Title: Brown adipose tissue proteome after inducible adipocyte-selective Ucp1 deletion in mice

UCP1 generates heat in brown fat by uncoupling mitochondrial respiration. To avoid developmental compensation seen in mice lacking Ucp1 from birth, Ucp1 was deleted selectively in mature adipocytes of adult mice using an inducible system. In this study most such mice kept their body temperature in the cold, while co-deletion of creatine kinase B (Ckb) worsened cold intolerance, pointing to a parallel UCP1-independent thermogenic pathway. Brown adipose tissue from these mice of both sexes is compared with Ucp1-floxed controls.

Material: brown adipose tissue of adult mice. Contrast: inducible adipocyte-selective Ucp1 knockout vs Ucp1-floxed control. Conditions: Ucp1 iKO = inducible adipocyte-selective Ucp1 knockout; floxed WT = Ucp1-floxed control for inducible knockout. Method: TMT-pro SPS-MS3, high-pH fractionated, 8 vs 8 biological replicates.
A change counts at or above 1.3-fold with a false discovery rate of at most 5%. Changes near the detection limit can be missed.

Of 6892 proteins tested, none was higher and 2 lower in “Ucp1 iKO” than in “floxed WT”.

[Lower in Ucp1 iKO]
gene	protein_name	fold	consistent_replicates
Ucp1	Mitochondrial brown fat uncoupling protein 1	3.8-fold	8/8
Dock7	Dedicator of cytokinesis protein 7	1.5-fold	8/8

Ucp1 falls about four-fold, a smaller drop than in germline knockouts, consistent with deletion confined to existing adipocytes and with some residual or restored protein. Dock7 also falls, and there is no broad respiratory chain reduction like that reported in germline knockouts.